## Protein composition of control human brain white matter [1-245 of 6886]

White matter is the part of the brain made largely of myelinated axons together with oligodendrocytes, astrocytes and microglia. This tissue came from donors without multiple sclerosis and serves as the control for a comparison with MS white matter and with vesicles isolated from it. Proteins were labelled with TMTpro isobaric tags and measured by LC-MS/MS after fractionation.

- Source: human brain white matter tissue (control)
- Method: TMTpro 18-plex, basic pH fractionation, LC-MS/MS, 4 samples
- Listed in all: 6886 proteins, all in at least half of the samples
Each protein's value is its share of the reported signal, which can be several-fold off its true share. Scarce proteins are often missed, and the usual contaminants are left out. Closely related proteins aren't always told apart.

1. TUBB2A – Tubulin beta-2A chain [Q13885]: 9700 ppm
2. TUBA1A – Tubulin alpha-1A chain [Q71U36]: 8900 ppm
3. SPTAN1 – Spectrin alpha chain, non-erythrocytic 1 [A0A0D9SGF6]: 7600 ppm
4. SPTBN1 – Spectrin beta chain, non-erythrocytic 1 [Q01082]: 6700 ppm
5. MBP – Myelin basic protein [H7BYR8]: 6700 ppm
6. PLP1 – Myelin proteolipid protein [P60201]: 6600 ppm
7. GFAP – Glial fibrillary acidic protein [P14136]: 6500 ppm
8. DPYSL2 – Dihydropyrimidinase-related protein 2 [A0A1C7CYX9]: 6300 ppm
9. ACTB – Actin, cytoplasmic 1 [P60709]: 6000 ppm
10. DYNC1H1 – Cytoplasmic dynein 1 heavy chain 1 [Q14204]: 5900 ppm
11. CLTC – Clathrin heavy chain [A0A087WVQ6]: 5400 ppm
12. CNP – 2',3'-cyclic-nucleotide 3'-phosphodiesterase [P09543]: 5000 ppm
13. GAPDH – Glyceraldehyde-3-phosphate dehydrogenase [P04406]: 4200 ppm
14. NEFL – Neurofilament light polypeptide [P07196]: 4100 ppm
15. STXBP1 – Syntaxin-binding protein 1 [P61764]: 4000 ppm
16. CKB – Creatine kinase B-type [P12277]: 3900 ppm
17. PLEC – Plectin [Q15149]: 3900 ppm
18. PKM – Pyruvate kinase PKM [P14618]: 3800 ppm
19. ENO2 – Gamma-enolase [P09104]: 3800 ppm
20. NEFM – 160 kDa neurofilament protein [E7ESP9]: 3600 ppm
21. TUBB4A – Tubulin beta-4A chain [P04350]: 3500 ppm
22. ENO1 – Alpha-enolase [P06733]: 3400 ppm
23. ATP1A2 – Sodium/potassium-transporting ATPase subunit alpha [B1AKY9]: 3300 ppm
24. MAP1B – Microtubule-associated protein 1B [P46821]: 3300 ppm
25. VDAC1 – Non-selective voltage-gated ion channel VDAC1 [P21796]: 2900 ppm
26. HSP90AA1 – Heat shock protein HSP 90-alpha [P07900]: 2900 ppm
27. ATP1A3 – Sodium/potassium-transporting ATPase subunit alpha-3 [P13637]: 2900 ppm
28. DNM1 – Dynamin GTPase [A0A0U1RQP1]: 2800 ppm
29. SYN1 – Synapsin-1 [P17600]: 2700 ppm
30. ANK2 – Ankyrin-2 [A0A5F9ZHS1]: 2600 ppm
31. ATP5F1B – ATP synthase F(1) complex subunit beta, mitochondrial [P06576]: 2500 ppm
32. HK1 – Hexokinase-1 [P19367]: 2400 ppm
33. PGK1 – Phosphoglycerate kinase 1 [P00558]: 2400 ppm
34. ATP5F1A – ATP synthase F(1) complex subunit alpha, mitochondrial [P25705]: 2300 ppm
35. ATP1A1 – Sodium/potassium-transporting ATPase subunit alpha-1 [P05023]: 2300 ppm
36. ALDOC – Fructose-bisphosphate aldolase C [P09972]: 2300 ppm
37. RPS27A – Ubiquitin-ribosomal protein eS31 fusion protein [P62979]: 2300 ppm
38. CNTN1 – Contactin-1 [Q12860]: 2200 ppm
39. MAP2 – Microtubule-associated protein [A0A669KB77]: 2100 ppm
40. NSF – Vesicle-fusing ATPase [P46459]: 2100 ppm
41. YWHAE – 14-3-3 protein epsilon [P62258]: 2100 ppm
42. SLC25A6 – ADP/ATP translocase 3 [P12236]: 2000 ppm
43. GNB1 – Guanine nucleotide-binding protein G(I)/G(S)/G(T) subunit beta-1 [P62873]: 2000 ppm
44. SIRT2 – NAD-dependent protein deacetylase sirtuin-2 [Q8IXJ6]: 2000 ppm
45. QDPR – Dihydropteridine reductase [P09417]: 2000 ppm
46. NCAM1 – Neural cell adhesion molecule 1 [A0A087WWD4]: 1900 ppm
47. HSPA2 – Heat shock-related 70 kDa protein 2 [P54652]: 1900 ppm
48. MDH2 – Malate dehydrogenase, mitochondrial [P40926]: 1900 ppm
49. TPI1 – Triosephosphate isomerase [P60174]: 1900 ppm
50. ATP6V1A – V-type proton ATPase catalytic subunit A [P38606]: 1800 ppm
51. HSPD1 – 60 kDa heat shock protein, mitochondrial [P10809]: 1800 ppm
52. GOT2 – Aspartate aminotransferase, mitochondrial [P00505]: 1800 ppm
53. ANXA6 – Annexin A6 [P08133]: 1800 ppm
54. AHNAK – Neuroblast differentiation-associated protein AHNAK [Q09666]: 1800 ppm
55. PEBP1 – Phosphatidylethanolamine-binding protein 1 [P30086]: 1800 ppm
56. ACO2 – Aconitate hydratase, mitochondrial [A2A274]: 1700 ppm
57. VDAC2 – Non-selective voltage-gated ion channel VDAC2 [P45880]: 1700 ppm
58. YWHAZ – 14-3-3 protein zeta/delta [P63104]: 1700 ppm
59. GDI1 – Rab GDP dissociation inhibitor alpha [P31150]: 1700 ppm
60. TNR – Tenascin-R [Q92752]: 1700 ppm
61. SYT1 – Synaptotagmin-1 [P21579]: 1700 ppm
62. ALDOA – Fructose-bisphosphate aldolase A [P04075]: 1700 ppm
63. PYGB – Glycogen phosphorylase, brain form [P11216]: 1700 ppm
64. UCHL1 – Ubiquitin carboxyl-terminal hydrolase isozyme L1 [P09936]: 1600 ppm
65. MAP1A – Microtubule-associated protein 1A [E9PGC8]: 1600 ppm
66. NFASC – Neurofascin [O94856]: 1600 ppm
67. VCAN – Versican core protein [P13611]: 1600 ppm
68. INA – Alpha-internexin [Q16352]: 1600 ppm
69. DST – Dystonin [F6QMI7]: 1600 ppm
70. AP2B1 – AP-2 complex subunit beta [P63010]: 1600 ppm
71. GPI – Glucose-6-phosphate isomerase [P06744]: 1600 ppm
72. MYH9 – Myosin-9 [P35579]: 1500 ppm
73. HSPA8 – Heat shock cognate 71 kDa protein [A8K7Q2]: 1500 ppm
74. VSNL1 – Visinin-like protein 1 [P62760]: 1500 ppm
75. SEPTIN7 – Septin-7 [Q16181]: 1400 ppm
76. AP2A1 – AP-2 complex subunit alpha-1 [O95782]: 1400 ppm
77. FASN – Fatty acid synthase [P49327]: 1400 ppm
78. DDAH1 – N(G),N(G)-dimethylarginine dimethylaminohydrolase 1 [O94760]: 1400 ppm
79. ATP2B2 – Calcium-transporting ATPase [A0A2U3TZI3]: 1400 ppm
80. EPB41L3 – Band 4.1-like protein 3 [Q9Y2J2]: 1400 ppm
81. PPIA – Peptidyl-prolyl cis-trans isomerase A [P62937]: 1400 ppm
82. NAPB – Beta-soluble NSF attachment protein [Q9H115]: 1400 ppm
83. NDUFS1 – NADH-ubiquinone oxidoreductase 75 kDa subunit, mitochondrial [P28331]: 1400 ppm
84. NNT – NAD(P) transhydrogenase, mitochondrial [Q13423]: 1400 ppm
85. ACTN4 – Alpha-actinin-4 [H7C144]: 1400 ppm
86. SNAP25 – Synaptosomal-associated protein 25 [P60880]: 1300 ppm
87. HSPA9 – Stress-70 protein, mitochondrial [P38646]: 1300 ppm
88. EPB41L1 – Band 4.1-like protein 1 [A0A1B0GTW6]: 1300 ppm
89. TUBB3 – Tubulin beta-3 chain [Q13509]: 1300 ppm
90. GSN – Actin-depolymerizing factor [A0A0A0MT01]: 1300 ppm
91. VCP – Transitional endoplasmic reticulum ATPase [P55072]: 1300 ppm
92. OXCT1 – Succinyl-CoA:3-ketoacid coenzyme A transferase 1, mitochondrial [P55809]: 1300 ppm
93. ATP6V1B2 – V-type proton ATPase subunit B, brain isoform [P21281]: 1300 ppm
94. GNAO1 – Guanine nucleotide-binding protein G(o) subunit alpha [P09471]: 1300 ppm
95. GDI2 – Rab GDP dissociation inhibitor beta [P50395]: 1300 ppm
96. MACF1 – Microtubule-actin cross-linking factor 1, isoforms 1/2/3/5 [H3BQK9]: 1300 ppm
97. VIM – Vimentin [P08670]: 1300 ppm
98. RTN4 – Reticulon-4 [Q9NQC3]: 1300 ppm
99. SPTBN2 – Spectrin beta chain, non-erythrocytic 2 [O15020]: 1200 ppm
100. NRCAM – Neuronal cell adhesion molecule [Q92823]: 1200 ppm
101. IDH2 – Isocitrate dehydrogenase [NADP], mitochondrial [P48735]: 1200 ppm
102. CBR1 – Carbonyl reductase [NADPH] 1 [P16152]: 1200 ppm
103. HSPA12A – Heat shock 70 kDa protein 12A [A0A1B0GTF3]: 1200 ppm
104. CALM3 – Calmodulin-3 [P0DP25]: 1200 ppm
105. PFKM – ATP-dependent 6-phosphofructokinase [A0A2R8Y891]: 1200 ppm
106. VDAC3 – Non-selective voltage-gated ion channel VDAC3 [Q9Y277]: 1200 ppm
107. HSP90AB1 – Heat shock protein HSP 90-beta [P08238]: 1200 ppm
108. MYO5A – Unconventional myosin-Va [Q9Y4I1]: 1200 ppm
109. PGAM1 – Phosphoglycerate mutase 1 [P18669]: 1200 ppm
110. BIN1 – Myc box-dependent-interacting protein 1 [O00499]: 1200 ppm
111. ATP2A2 – Sarcoplasmic/endoplasmic reticulum calcium ATPase 2 [P16615]: 1200 ppm
112. CKMT1A – Creatine kinase U-type, mitochondrial [P12532]: 1200 ppm
113. ATP1B1 – Sodium/potassium-transporting ATPase subunit beta-1 [P05026]: 1200 ppm
114. MAPT – Microtubule-associated protein tau [P10636]: 1200 ppm
115. CAMK2A – Calcium/calmodulin-dependent protein kinase type II subunit alpha [Q9UQM7]: 1200 ppm
116. FSCN1 – Fascin [Q16658]: 1100 ppm
117. SYN2 – Synapsin-2 [Q92777]: 1100 ppm
118. GOT1 – Aspartate aminotransferase, cytoplasmic [P17174]: 1100 ppm
119. SYNJ1 – Phosphoinositide 5-phosphatase [C9JFZ1]: 1100 ppm
120. CAMK2B – Calcium/calmodulin-dependent protein kinase type II subunit beta [Q13554]: 1100 ppm
121. UBA1 – Ubiquitin-like modifier-activating enzyme 1 [P22314]: 1100 ppm
122. MDH1 – Malate dehydrogenase, cytoplasmic [P40925]: 1100 ppm
123. CRYAB – Alpha-crystallin B chain [P02511]: 1100 ppm
124. ACTN1 – Alpha-actinin-1 [A0A7I2V4Y4]: 1100 ppm
125. HSPA4 – Heat shock 70 kDa protein 4 [P34932]: 1100 ppm
126. SLC25A12 – Electrogenic aspartate/glutamate antiporter SLC25A12, mitochondrial [O75746]: 1100 ppm
127. NME1-NME2 – Nucleoside diphosphate kinase [Q32Q12]: 1100 ppm
128. HSPA1B – Heat shock 70 kDa protein 1B [A0A0G2JIW1]: 1000 ppm
129. BSN – Protein bassoon [Q9UPA5]: 1000 ppm
130. LDHB – L-lactate dehydrogenase [A0A5F9ZHM4]: 1000 ppm
131. TF – Serotransferrin [P02787]: 1000 ppm
132. STX1B – Syntaxin-1B [P61266]: 1000 ppm
133. NPEPPS – Aminopeptidase [E9PLK3]: 1000 ppm
134. CFL1 – Cofilin-1 [P23528]: 1000 ppm
135. TKT – Transketolase [P29401]: 1000 ppm
136. SNAP91 – Clathrin coat assembly protein AP180 [O60641]: 1000 ppm
137. AP2M1 – AP-2 complex subunit mu [Q96CW1]: 1000 ppm
138. PACSIN1 – Protein kinase C and casein kinase substrate in neurons protein 1 [Q9BY11]: 1000 ppm
139. C3 – Complement C3 [P01024]: 1000 ppm
140. PFKP – ATP-dependent 6-phosphofructokinase, platelet type [Q01813]: 1000 ppm
141. MYH10 – Myosin-10 [P35580]: 1000 ppm
142. GLS – Glutaminase kidney isoform, mitochondrial [O94925]: 1000 ppm
143. TLN2 – Talin-2 [Q9Y4G6]: 1000 ppm
144. DMXL2 – DmX-like protein 2 [H0YLM8]: 990 ppm
145. CD81 – Tetraspanin [E9PRJ8]: 990 ppm
146. H2BC12 – Histone H2B type 1-K [O60814]: 990 ppm
147. BASP1 – Brain acid soluble protein 1 [P80723]: 990 ppm
148. FLNA – Filamin-A [P21333]: 970 ppm
149. ALDH2 – Aldehyde dehydrogenase, mitochondrial [P05091]: 970 ppm
150. UQCRC1 – Cytochrome b-c1 complex subunit 1, mitochondrial [P31930]: 970 ppm
151. CNTNAP1 – Contactin-associated protein 1 [P78357]: 970 ppm
152. CRMP1 – Dihydropyrimidinase-related protein 1 [Q14194]: 960 ppm
153. CTSD – Cathepsin D [F8W787]: 960 ppm
154. GLUD1 – Glutamate dehydrogenase 1, mitochondrial [P00367]: 950 ppm
155. SH3GL2 – Endophilin-A1 [Q99962]: 950 ppm
156. ACLY – ATP-citrate synthase [P53396]: 940 ppm
157. HSPH1 – Heat shock protein 105 kDa [Q92598]: 930 ppm
158. HNRNPA2B1 – Heterogeneous nuclear ribonucleoproteins A2/B1 [P22626]: 920 ppm
159. CS – Citrate synthase, mitochondrial [O75390]: 920 ppm
160. MOG – Myelin-oligodendrocyte glycoprotein [Q16653]: 920 ppm
161. TAGLN3 – Transgelin-3 [Q9UI15]: 910 ppm
162. GLUL – Glutamine synthetase [P15104]: 900 ppm
163. DLD – Dihydrolipoyl dehydrogenase, mitochondrial [P09622]: 900 ppm
164. TUBA4A – Tubulin alpha-4A chain [P68366]: 900 ppm
165. EEF1A1 – Elongation factor 1-alpha 1 [P68104]: 900 ppm
166. PPP2R1A – Serine/threonine-protein phosphatase 2A 65 kDa regulatory subunit A alpha isoform [P30153]: 890 ppm
167. TPPP – Tubulin polymerization-promoting protein [O94811]: 880 ppm
168. CAND1 – Cullin-associated NEDD8-dissociated protein 1 [Q86VP6]: 880 ppm
169. CKAP5 – Cytoskeleton-associated protein 5 [Q14008]: 880 ppm
170. MAP6 – Microtubule-associated protein 6 [Q96JE9]: 880 ppm
171. PRDX1 – Peroxiredoxin-1 [Q06830]: 870 ppm
172. SLC1A3 – Excitatory amino acid transporter 1 [P43003]: 870 ppm
173. NEFH – Neurofilament heavy polypeptide [P12036]: 870 ppm
174. CYFIP2 – Cytoplasmic FMR1-interacting protein [E7EVJ5]: 870 ppm
175. CADPS – Calcium-dependent secretion activator 1 [Q9ULU8]: 870 ppm
176. PLCB1 – 1-phosphatidylinositol 4,5-bisphosphate phosphodiesterase beta-1 [Q9NQ66]: 860 ppm
177. PDHB – Pyruvate dehydrogenase E1 component subunit beta, mitochondrial [P11177]: 860 ppm
178. RYR2 – Ryanodine receptor 2 [Q92736]: 850 ppm
179. ANK3 – Ankyrin-3 [Q12955]: 840 ppm
180. H4C1 – Histone H4 [P62805]: 840 ppm
181. CNDP2 – Cytosolic non-specific dipeptidase [Q96KP4]: 840 ppm
182. SYNE1 – Nesprin-1 [Q8NF91]: 840 ppm
183. ALDH9A1 – 4-trimethylaminobutyraldehyde dehydrogenase [P49189]: 840 ppm
184. PTPRZ1 – Protein-tyrosine-phosphatase [A0A494C0U4]: 830 ppm
185. ARF1 – ADP-ribosylation factor 1 [P84077]: 830 ppm
186. CTNNB1 – Catenin beta-1 [A0A2R8YCH5]: 820 ppm
187. ACOT7 – Cytosolic acyl coenzyme A thioester hydrolase [O00154]: 820 ppm
188. A2M – Alpha-2-macroglobulin [P01023]: 820 ppm
189. UQCRC2 – Cytochrome b-c1 complex subunit 2, mitochondrial [P22695]: 810 ppm
190. PRKDC – DNA-dependent protein kinase catalytic subunit [P78527]: 810 ppm
191. AHCYL1 – S-adenosylhomocysteine hydrolase-like protein 1 [O43865]: 810 ppm
192. TNC – Tenascin [P24821]: 800 ppm
193. DNM1L – Dynamin-1-like protein [O00429]: 800 ppm
194. PRDX6 – Peroxiredoxin-6 [P30041]: 800 ppm
195. IMMT – MICOS complex subunit MIC60 [Q16891]: 790 ppm
196. OGDH – 2-oxoglutarate dehydrogenase, mitochondrial [E9PCR7]: 790 ppm
197. PPP3CA – Protein phosphatase 3 catalytic subunit alpha [Q08209]: 790 ppm
198. ALDH7A1 – Alpha-aminoadipic semialdehyde dehydrogenase [A0A1B0GTG2]: 780 ppm
199. IGSF8 – Immunoglobulin superfamily member 8 [Q969P0]: 780 ppm
200. ALDH6A1 – Methylmalonate-semialdehyde/malonate-semialdehyde dehydrogenase [acylating], mitochondrial [Q02252]: 770 ppm
201. HADHA – Enoyl-CoA hydratase [H0YFD6]: 770 ppm
202. FH – Fumarate hydratase, mitochondrial [P07954]: 770 ppm
203. GSTP1 – Glutathione S-transferase P [P09211]: 770 ppm
204. MYO1D – Unconventional myosin-Id [O94832]: 760 ppm
205. MSN – Moesin [P26038]: 760 ppm
206. CSRP1 – Cysteine and glycine-rich protein 1 [P21291]: 760 ppm
207. SLC25A3 – Solute carrier family 25 member 3 [Q00325]: 760 ppm
208. CCT7 – T-complex protein 1 subunit eta [Q99832]: 760 ppm
209. LRPPRC – Leucine-rich PPR motif-containing protein, mitochondrial [P42704]: 750 ppm
210. EEF2 – Elongation factor 2 [P13639]: 750 ppm
211. HAPLN2 – Hyaluronan and proteoglycan link protein 2 [Q9GZV7]: 750 ppm
212. IGHG1 – Immunoglobulin heavy constant gamma 1 [P01857]: 750 ppm
213. AKAP12 – A-kinase anchor protein 12 [Q02952]: 740 ppm
214. DCTN1 – Dynactin subunit 1 [Q14203]: 740 ppm
215. PADI2 – Protein-arginine deiminase type-2 [Q9Y2J8]: 740 ppm
216. TUFM – Elongation factor Tu, mitochondrial [P49411]: 740 ppm
217. MAPK1 – Mitogen-activated protein kinase 1 [P28482]: 740 ppm
218. HSPA5 – Endoplasmic reticulum chaperone BiP [P11021]: 740 ppm
219. ATP6V1E1 – V-type proton ATPase subunit E 1 [P36543]: 740 ppm
220. CA2 – Carbonic anhydrase 2 [P00918]: 730 ppm
221. EPB41L2 – Band 4.1-like protein 2 [E9PHY5]: 730 ppm
222. LDHA – L-lactate dehydrogenase A chain [P00338]: 720 ppm
223. PSAP – Prosaposin [C9JIZ6]: 720 ppm
224. LGALS1 – Galectin-1 [P09382]: 720 ppm
225. STIP1 – Stress-induced-phosphoprotein 1 [P31948]: 720 ppm
226. DPYSL5 – Dihydropyrimidinase-related protein 5 [Q9BPU6]: 720 ppm
227. PSAT1 – Phosphoserine aminotransferase [Q9Y617]: 710 ppm
228. MYO18A – Unconventional myosin-XVIIIa [Q92614]: 710 ppm
229. GNAI2 – Guanine nucleotide-binding protein G(i) subunit alpha-2 [P04899]: 710 ppm
230. GDA – Guanine deaminase [Q9Y2T3]: 710 ppm
231. SNCA – Alpha-synuclein [E7EPV7]: 700 ppm
232. ADD2 – Beta-adducin [P35612]: 700 ppm
233. KPNB1 – Importin subunit beta-1 [Q14974]: 700 ppm
234. RUFY3 – Protein RUFY3 [Q7L099]: 700 ppm
235. HSPG2 – Basement membrane-specific heparan sulfate proteoglycan core protein [P98160]: 700 ppm
236. ATP6V1H – V-type proton ATPase subunit H [Q9UI12]: 700 ppm
237. BCAN – Brevican core protein [Q96GW7]: 700 ppm
238. AARS1 – Alanine--tRNA ligase, cytoplasmic [P49588]: 700 ppm
239. CTNNA2 – Catenin alpha-2 [P26232]: 690 ppm
240. TLN1 – Talin-1 [Q9Y490]: 690 ppm
241. ALDH4A1 – Delta-1-pyrroline-5-carboxylate dehydrogenase, mitochondrial [P30038]: 690 ppm
242. OPA1 – Dynamin-like GTPase OPA1, mitochondrial [O60313]: 690 ppm
243. NDUFV1 – NADH dehydrogenase [ubiquinone] flavoprotein 1, mitochondrial [G3V0I5]: 680 ppm
244. NCDN – Neurochondrin [Q9UBB6]: 680 ppm
245. PFKL – ATP-dependent 6-phosphofructokinase, liver type [P17858]: 680 ppm

Cytoskeletal proteins (tubulins, spectrins, actin) lead the list, followed closely by the myelin proteins MBP, PLP1 and CNP, as expected for myelin-rich tissue. Neurofilament light and medium chains mark axons, and GFAP marks astrocytes. Haemoglobin chains and albumin come from blood retained in the tissue.